26S proteasome non-ATPase regulatory subunit 1 (PSMD1), Homo sapiens (entries 1 to 288 of 1152)

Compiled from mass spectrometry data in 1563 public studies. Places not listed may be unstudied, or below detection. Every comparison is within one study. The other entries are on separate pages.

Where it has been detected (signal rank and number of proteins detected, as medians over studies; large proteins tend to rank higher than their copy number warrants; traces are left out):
  urothelial cells | rank 63 of 7500 (1 study)
  urothelial cells (Homo sapiens with BK polyomavirus) | rank 64 of 7500 (1 study)
  renal proximal tubular epithelial cells | rank 80 of 7500 (1 study)
  renal proximal tubular epithelial cells (Homo sapiens with BK polyomavirus) | rank 84 of 7500 (1 study)
  LM2 cells | rank 92 of 7400 (1 study)
  SNU-C5 cells (Homo sapiens with Escherichia coli) | rank 110 of 9100 (1 study)
  SNU-C5 cells | rank 100 of 8000 (1 study)
  HFFF-TERT fibroblasts (Homo sapiens with Human betaherpesvirus 5) | rank 110 of 7000 (2 studies, 78 to 140)
  circulating osteoprogenitor cells | rank 71 of 2900 (1 study)
  HFFF2 cells (Homo sapiens with Human betaherpesvirus 5) | rank 110 of 6800 (1 study)
  cervical squamous cell carcinoma cells | rank 110 of 6300 (1 study)
  iPSC-derived neuronal cells | rank 120 of 7600 (1 study)
  fibroblasts (Homo sapiens with human cytomegalovirus) | rank 120 of 6600 (1 study)
  OCI-Ly1 cells | rank 140 of 7900 (1 study)
  1BR3-hTERT cells | rank 150 of 7400 (1 study)
  MCF7 and T47D cells | rank 150 of 7400 (1 study)
  osteosarcoma cells | rank 150 of 7100 (1 study)
  NCI-H1568 cells | rank 160 of 7200 (1 study)
  ovarian clear cell carcinoma cells | rank 150 of 6100 (1 study)
  K029A cells | rank 160 of 6600 (1 study)
  iPSC-derived neural cells | rank 180 of 8300 (1 study)
  LS180 cells | rank 210 of 11000 (1 study)
  giant cell tumor of bone cells | rank 170 of 7000 (1 study)
  HaCaT cells (Homo sapiens with Human alphaherpesvirus 1) | rank 160 of 5800 (1 study)
  HFFF-TERT fibroblasts (Homo sapiens with Vaccinia virus) | rank 170 of 6900 (2 studies, 120 to 220)
  SUIT-2.028 cells | rank 88 of 1700 (1 study)
  HFFF-TERT fibroblasts | rank 180 of 6900 (2 studies, 120 to 230)
  cultured breast cell line | rank 180 of 6900 (1 study)
  HCCLM3 cells | rank 170 of 5800 (1 study)
  osteoblasts | rank 190 of 7100 (1 study)
  A549-hACE2 cells | rank 190 of 6700 (1 study)
  A549-hACE2 cells (Homo sapiens with Severe acute respiratory syndrome coronavirus 2) | rank 190 of 6700 (1 study)
  Patu-T cells | rank 120 of 2800 (1 study)
  mammary epithelial and breast cancer cell lines | rank 160 of 4300 (1 study)
  iPSC-derived retinal pigment epithelium | rank 210 of 7600 (1 study)
  naive pluripotent stem cells | rank 160 of 4300 (1 study)
  retinal pigment epithelium | rank 210 of 7100 (1 study)
  GSC456 glioblastoma stem cells | rank 210 of 7000 (1 study)
  A549 cells (Homo sapiens with Simian adenovirus Y25 with Severe acute respiratory syndrome coronavirus 2) | rank 200 of 6400 (1 study)
  HFFF2 cells | rank 210 of 6700 (1 study)
  293T cells (Homo sapiens with Severe acute respiratory syndrome coronavirus 2) | rank 220 of 7600 (1 study)
  SW480 and SW620 cells | rank 160 of 3700 (1 study)
  MRC-5 cells (Homo sapiens with Simian adenovirus Y25 with Severe acute respiratory syndrome coronavirus 2) | rank 200 of 5900 (1 study)
  KBM-7 cells | rank 220 of 7500 (1 study)
  testis | rank 200 of 5700 (1 study)
  GP2d cells | rank 210 of 6200 (1 study)
  endothelial cells | rank 180 of 4300 (1 study)
  NALM-6 cells | rank 240 of 8100 (1 study)
  MDA-MB-231-LM2 cells | rank 200 of 5600 (1 study)
  embryoid bodies | rank 230 of 7200 (1 study)
  placenta barrier model | rank 230 of 7000 (1 study)
  organotypic epidermis | rank 230 of 6700 (1 study)
  kidney tubular epithelial cells | rank 280 of 9200 (1 study)
  stem cell-derived cerebral organoids | rank 220 of 5600 (1 study)
  Calu-3 cells (Homo sapiens with Severe acute respiratory syndrome coronavirus 2) | rank 250 of 7400 (4 studies, 160 to 640)
  bone marrow mesenchymal stem cells | rank 220 of 5500 (2 studies, 120 to 320)
  bladder cancer cell lines | rank 210 of 4900 (1 study)
  A549 cells (Homo sapiens with Human adenovirus C serotype 5) | rank 220 of 5600 (1 study)
  iPSC-derived astrocytes (Homo sapiens with JC polyomavirus) | rank 260 of 7600 (1 study)
  fibroblasts (Homo sapiens with Murine respirovirus) | rank 260 of 7300 (1 study)
  mesangial cells | rank 250 of 6800 (1 study)
  pericytes | rank 240 of 6500 (1 study)
  SaOS-2 cells | rank 260 of 7000 (1 study)
  NCI-H929 cells | rank 290 of 8500 (1 study)
  T2 cells | rank 210 of 4700 (1 study)
  Ewing sarcoma xenograft tumors (Homo sapiens with Mus musculus) | rank 240 of 5600 (1 study)
  urothelial tumor cells | rank 200 of 3700 (1 study)
  SW1990 cells | rank 270 of 7000 (1 study)
  midbrain organoids | rank 210 of 4400 (2 studies, 200 to 230)
  pericytes (Homo sapiens with Human immunodeficiency virus 1 with Severe acute respiratory syndrome coronavirus 2) | rank 260 of 6500 (1 study)
  SKOV3-IP1 cells | rank 260 of 6300 (1 study)
  D283 Med cells | rank 320 of 9600 (1 study)
  OV81.2 cells | rank 280 of 7200 (1 study)
  iPSC-derived cardioids | rank 220 of 4600 (1 study)
  1321N1 cells | rank 340 of 11000 (1 study)
  cultured cancer cells | rank 300 of 8300 (1 study)
  THP-1 macrophages (Homo sapiens with Vaccinia virus) | rank 290 of 7200 (1 study)
  low-grade serous ovarian cancer cells | rank 200 of 3400 (1 study)
  synovial membrane | rank 280 of 7000 (1 study)
  JJN-3 cells | rank 320 of 8400 (1 study)
  RERF-LC-KJ cells | rank 200 of 3300 (1 study)
  pericytes (Homo sapiens with Severe acute respiratory syndrome coronavirus 2) | rank 280 of 6500 (1 study)
  intestinal epithelial cell monolayers | rank 260 of 5500 (1 study)
  Huh7 cells (Homo sapiens with MERS coronavirus) | rank 290 of 6900 (1 study)
  A673 cells | rank 270 of 5900 (2 studies, 170 to 370)
  HLE-B3 cells | rank 240 of 4600 (1 study)
  lymphoblastoid cells | rank 220 of 3600 (2 studies, 200 to 240)
  HFFF-TERT fibroblasts (Homo sapiens with human cytomegalovirus) | rank 270 of 5800 (1 study)
  GAMG cells | rank 300 of 7000 (2 studies, 280 to 330)
  cortical organoids | rank 250 of 4800 (5 studies, 190 to 360)
  U251 cells | rank 270 of 5400 (3 studies, 240 to 840)
  oocytes | rank 160 of 1900 (1 study)
  Caco-2 cells (Homo sapiens with Severe acute respiratory syndrome coronavirus 2) | rank 270 of 5100 (4 studies, 200 to 360)
  COR-L24 cells | rank 340 of 8500 (1 study)
  MEL202 R625G-DEG cells | rank 330 of 7900 (1 study)
  pancreatic neuroendocrine neoplasm | rank 310 of 7000 (1 study)
  UPMD2 cells | rank 210 of 3200 (1 study)
  WM239A cells | rank 320 of 7200 (1 study)
  RKO cells | rank 280 of 5200 (9 studies, middle half 230 to 480)
  Huh7 cells (Homo sapiens with SARS coronavirus) | rank 310 of 6500 (1 study)
  urothelial tumoroids | rank 240 of 3800 (1 study)
  valve interstitial cells | rank 340 of 7600 (1 study)
  TEX cells | rank 320 of 6800 (1 study)
  BT40 cells | rank 270 of 4600 (1 study)
  liver sinusoidal endothelial cells | rank 330 of 6800 (1 study)
  U1 cells (Homo sapiens with Human immunodeficiency virus 1) | rank 320 of 6400 (1 study)
  KM12L4a cells | rank 300 of 5600 (1 study)
  293T cells | rank 300 of 5400 (2 studies, 230 to 360)
  astrocytes (Homo sapiens with Severe acute respiratory syndrome coronavirus 2) | rank 300 of 5600 (1 study)
  OCI-AML5 cells | rank 310 of 5900 (1 study)
  C-28/I2 cells | rank 260 of 3800 (1 study)
  enteroids | rank 330 of 6300 (1 study)
  A-498 cells | rank 310 of 5300 (2 studies, 270 to 340)
  SUM159PT cells | rank 310 of 5600 (6 studies, 190 to 800)
  SCC13 cells | rank 280 of 4400 (1 study)
  dermal microvascular endothelial cells | rank 350 of 6700 (2 studies, 140 to 560)
  lentoid bodies | rank 400 of 8700 (1 study)
  OKF6/TERT1 cells | rank 280 of 4100 (1 study)
  astrocytes (Homo sapiens with Human immunodeficiency virus 1 with Severe acute respiratory syndrome coronavirus 2) | rank 320 of 5600 (1 study)
  KG-1 cells | rank 330 of 6000 (1 study)
  A549 cells (Homo sapiens with Influenza B virus) | rank 320 of 5300 (1 study)
  brain organoids (Homo sapiens with Oropouche virus) | rank 310 of 5200 (1 study)
  iPSC-derived cardiac cells | rank 360 of 6800 (1 study)
  SU.86.86 cells | rank 390 of 7900 (1 study)
  LX-2 cells | rank 370 of 7300 (2 studies, 190 to 550)
  KG-1a cells | rank 340 of 6000 (1 study)
  OVCAR-8 cells | rank 340 of 6000 (3 studies, 330 to 660)
  meibomian gland carcinoma cells | rank 270 of 3800 (1 study)
  iPSC-derived myoblasts | rank 340 of 5700 (1 study)
  SGBS preadipocytes | rank 230 of 2600 (1 study)
  TT cells | rank 400 of 8100 (1 study)
  internal thoracic artery endothelial cells | rank 240 of 3000 (1 study)
  SNU-423 cells | rank 360 of 6600 (1 study)
  Huh7 cells (Homo sapiens with Severe acute respiratory syndrome coronavirus 2) | rank 350 of 5900 (2 studies, 330 to 370)
  HBEC3-KT cells | rank 310 of 4600 (1 study)
  iPS cells | rank 260 of 3400 (5 studies, 120 to 500)
  HCT116 cells | rank 320 of 5100 (34 studies, middle half 250 to 530)
  UPMM2 cells | rank 250 of 3000 (1 study)
  A549 cells | rank 360 of 6200 (33 studies, middle half 280 to 560)
  Ewing sarcoma cells | rank 400 of 7300 (1 study)
  MDA-MB-468 cells | rank 350 of 5600 (5 studies, 180 to 410)
  fibroblasts (Homo sapiens with Human betaherpesvirus 5) | rank 390 of 6900 (1 study)
  trophoblast stem cells | rank 340 of 5200 (2 studies, 200 to 480)
  OECM-1 cells | rank 390 of 6700 (1 study)
  UPMM3 cells | rank 270 of 3200 (1 study)
  hESC-derived organoids | rank 400 of 7200 (1 study)
  Tig120 fibroblasts | rank 280 of 3500 (1 study)
  SET-2 cells | rank 370 of 5900 (1 study)
  SD-1 cells | rank 360 of 5700 (1 study)
  MM6 cells | rank 370 of 5900 (1 study)
  cultured adipocytes | rank 370 of 6000 (1 study)
  cancer cell lines | rank 400 of 6900 (2 studies, 310 to 500)
  HepAD38 cells | rank 320 of 4400 (1 study)
  BT-549 cells | rank 370 of 5900 (4 studies, 300 to 1000)
  LNCaP-abl cells | rank 210 of 1900 (1 study)
  EOL-1 cells | rank 380 of 5900 (1 study)
  U2OS cells | rank 340 of 4800 (20 studies, middle half 220 to 530)
  NB1 cells | rank 450 of 8300 (2 studies, 180 to 720)
  tumor pericytes | rank 370 of 5600 (1 study)
  Mono-Mac-6 cells | rank 380 of 6000 (1 study)
  BJ fibroblasts | rank 250 of 2500 (1 study)
  pluripotent stem cell-derived neurons | rank 320 of 4100 (1 study)
  trophectoderm stem cells | rank 270 of 3000 (1 study)
  RC-K8 cells | rank 440 of 7800 (1 study)
  SeAx cells | rank 290 of 3500 (1 study)
  Expi293F cells | rank 290 of 3400 (1 study)
  NT2-D1 cells | rank 350 of 4800 (1 study)
  BJ-5ta cells | rank 400 of 6400 (1 study)
  A549 cells (Homo sapiens with Severe acute respiratory syndrome coronavirus 2) | rank 320 of 4100 (4 studies, 230 to 690)
  N/TERT keratinocytes | rank 350 of 4700 (1 study)
  HPNE cells | rank 360 of 4900 (1 study)
  pancreatic duct-like organoids | rank 360 of 5200 (2 studies, 300 to 430)
  iris | rank 270 of 2800 (1 study)
  differentiated neural progenitor cells | rank 390 of 5900 (1 study)
  KMS-34 cells | rank 350 of 4700 (1 study)
  pancreatic cancer cells | rank 400 of 6300 (3 studies, 240 to 1000)
  HEL92.1.7 cells | rank 390 of 5800 (1 study)
  adipose-derived stem cells | rank 280 of 3100 (1 study)
  ERα-CALUX cells | rank 350 of 4700 (1 study)
  H9 embryonic stem cells | rank 350 of 4600 (1 study)
  cerebral organoids | rank 390 of 5700 (8 studies, middle half 250 to 750)
  iPSC-derived endothelial cells | rank 420 of 6700 (1 study)
  LS174T cells | rank 360 of 4700 (2 studies, 290 to 420)
  SK-N-SH cells (Homo sapiens with Severe acute respiratory syndrome coronavirus 2) | rank 350 of 4600 (1 study)
  UT-7 cells | rank 400 of 5900 (1 study)
  BLM cells | rank 460 of 7700 (1 study)
  dermal lymphatic endothelial cells | rank 360 of 4600 (1 study)
  MOLT-4 cells | rank 390 of 5600 (2 studies, 360 to 430)
  SK-MEL-28 cells | rank 440 of 7000 (2 studies, 290 to 580)
  Flp-In T-REx 293 cells | rank 480 of 8300 (1 study)
  A549-ACE2 cells | rank 400 of 5700 (3 studies, 210 to 680)
  JeKo-1 cells | rank 390 of 5500 (1 study)
  KARPAS-45 cells | rank 310 of 3400 (1 study)
  A549-ACE2 cells (Homo sapiens with Severe acute respiratory syndrome coronavirus 2) | rank 400 of 5700 (3 studies, 220 to 750)
  Caki-2 cells | rank 300 of 3300 (1 study)
  DLD-1 cells | rank 330 of 3800 (9 studies, middle half 290 to 510)
  ECRF24 cells | rank 310 of 3300 (1 study)
  induced pluripotent stem cells | rank 440 of 6700 (19 studies, middle half 350 to 520)
  HUVEC | rank 420 of 6000 (7 studies, 230 to 750)
  Hep3B2.1-7 cells | rank 440 of 6600 (1 study)
  U937 cells | rank 400 of 5400 (6 studies, 200 to 1200)
  RD cells (Homo sapiens with Enterovirus A71) | rank 280 of 2600 (1 study)
  ACHN cells | rank 320 of 3400 (1 study)
  Ishikawa cells | rank 400 of 5400 (2 studies, 310 to 490)
  2102Ep cells | rank 310 of 3200 (1 study)
  bronchial epithelial cells (Homo sapiens with Severe acute respiratory syndrome-related coronavirus) | rank 400 of 5400 (1 study)
  A549 cells (Homo sapiens with Influenza A virus) | rank 460 of 7100 (4 studies, 340 to 750)
  3D bone model | rank 320 of 3300 (1 study)
  RS4;11 cells | rank 420 of 5800 (1 study)
  SiHa cells (Homo sapiens with Human papillomavirus type 16) | rank 340 of 3900 (1 study)
  brain microvascular endothelial cells | rank 390 of 4900 (5 studies, 330 to 510)
  SK-MEL-147 cells | rank 490 of 8000 (1 study)
  pleura | rank 420 of 5500 (1 study)
  SKM-1 cells | rank 430 of 6000 (1 study)
  LOUCY cells | rank 340 of 3600 (1 study)
  Calu-3 cells | rank 480 of 7400 (2 studies, 300 to 670)
  SCaBER cells | rank 410 of 5400 (1 study)
  OPM-2 cells | rank 510 of 8100 (1 study)
  SK-OV-3 cells | rank 370 of 4400 (4 studies, 290 to 550)
  iPSC-derived cortical neurons | rank 420 of 5500 (2 studies, 120 to 710)
  trophectoderm-like cells | rank 520 of 8600 (1 study)
  bronchial epithelial cells (Homo sapiens with Severe acute respiratory syndrome coronavirus 2) | rank 410 of 5400 (1 study)
  prostate tumor xenograft | rank 220 of 1500 (1 study)
  AC16 cells (Homo sapiens with Severe acute respiratory syndrome coronavirus 2) | rank 380 of 4400 (1 study)
  PEER cells | rank 330 of 3400 (1 study)
  WPMY-1 cells | rank 320 of 3100 (1 study)
  UM-UC-3 cells | rank 370 of 4100 (2 studies, 270 to 470)
  SK-N-BE(2) cells (Homo sapiens with Human alphaherpesvirus 3) | rank 430 of 5600 (1 study)
  EA.hy926 cells | rank 520 of 7900 (2 studies, 450 to 580)
  LP-1 cells | rank 530 of 8100 (1 study)
  embryonic stem cells | rank 500 of 7100 (6 studies, 250 to 1000)
  gastric cancer cell lines | rank 510 of 7500 (1 study)
  hepatic stellate cells | rank 470 of 6400 (1 study)
  ARPE-19 cells | rank 480 of 6600 (2 studies, 270 to 680)
  CCRF-CEM cells | rank 360 of 3600 (1 study)
  HFF-1 cells (Homo sapiens with Human betaherpesvirus 5) | rank 420 of 5100 (1 study)
  HAP1 cells | rank 500 of 7000 (12 studies, middle half 350 to 630)
  mesenchymal stem cells | rank 410 of 4800 (4 studies, 120 to 1100)
  A375 cells | rank 450 of 5800 (15 studies, middle half 380 to 620)
  cardiac microtissue | rank 340 of 3300 (1 study)
  peripheral blood mononuclear cells | rank 460 of 5900 (5 studies, 250 to 1300)
  NT2 cells | rank 470 of 6100 (2 studies)
  SW1710 cells | rank 300 of 2500 (1 study)
  JHOC-5 cells | rank 500 of 6900 (2 studies, 460 to 540)
  thymus | rank 340 of 3100 (1 study)
  MKL-1 cells (Homo sapiens with Merkel cell polyomavirus) | rank 380 of 3900 (1 study)
  MKN cells | rank 290 of 2200 (1 study)
  iPSC-derived neurons | rank 500 of 6800 (6 studies, 260 to 810)
  SH-SY5Y cells | rank 520 of 7100 (16 studies, middle half 380 to 730)
  RT-112 cells | rank 310 of 2600 (2 studies, 260 to 370)
  PL-21 cells | rank 470 of 5700 (1 study)
  WaGa cells (Homo sapiens with Merkel cell polyomavirus) | rank 400 of 4200 (1 study)
  HSMM-C3 cells | rank 400 of 4100 (1 study)
  reticulocytes | rank 210 of 1200 (1 study)
  memory T cells | rank 460 of 5500 (1 study)
  KYSE-270 cells | rank 570 of 8300 (1 study)
  Merkel cell carcinoma xenograft tumor (Homo sapiens with Mus musculus) | rank 640 of 11000 (1 study)
  OCI-AML2 cells | rank 450 of 5200 (2 studies, 400 to 510)
  Panc-1 cells | rank 460 of 5300 (9 studies, middle half 420 to 520)
  nasal mucosa | rank 400 of 4000 (1 study)
  HUVEC-CS cells | rank 490 of 5900 (1 study)
  DKFZ-BT40 cells | rank 480 of 5600 (1 study)
  LM3 cells | rank 460 of 5300 (1 study)
  SW1463 cells | rank 590 of 8600 (1 study)
  Hs 578T cells | rank 480 of 5600 (2 studies, 360 to 590)
  NCI-H838 cells | rank 360 of 3100 (1 study)
  A1847 cells | rank 420 of 4400 (1 study)
  DAOY cells | rank 490 of 5900 (2 studies, 310 to 680)
  MFM223 and MDA-MB-231 cells | rank 530 of 6900 (1 study)
  SIG-M5 cells | rank 490 of 5800 (1 study)
  HFE cells | rank 260 of 1700 (1 study)
  HEK293T cells | rank 450 of 4900 (49 studies, middle half 310 to 630)
  CD34+ hematopoietic stem/progenitor cells | rank 540 of 7000 (1 study)
  OVCAR-3 cells | rank 550 of 7300 (3 studies, 550 to 650)
  PANC-1 and stellate cell co-culture | rank 300 of 2200 (1 study)
  acute myeloid leukemia cells | rank 420 of 4300 (1 study)
  BxPC-3 cells | rank 370 of 3300 (3 studies, 370 to 440)
  NCI-H1975 cells | rank 480 of 5500 (2 studies, 420 to 540)
  MIA PaCa-2 cells | rank 460 of 5100 (13 studies, middle half 360 to 580)
  luminal progenitor cells | rank 500 of 5800 (1 study)
  SW620 cells | rank 460 of 5000 (6 studies, 190 to 910)
  prefrontal cortex | rank 600 of 8500 (1 study)
  CHME3 cells | rank 400 of 3800 (1 study)
  BT-474 cells | rank 500 of 5800 (4 studies, 240 to 1000)
  PLB-985 cells | rank 500 of 5900 (1 study)
  skeletal muscle myotubes | rank 380 of 3400 (2 studies, 160 to 610)
  SK-N-SH cells (Homo sapiens with Japanese encephalitis virus) | rank 370 of 3200 (1 study)
  T-REx-293 cells | rank 550 of 7100 (2 studies, 340 to 770)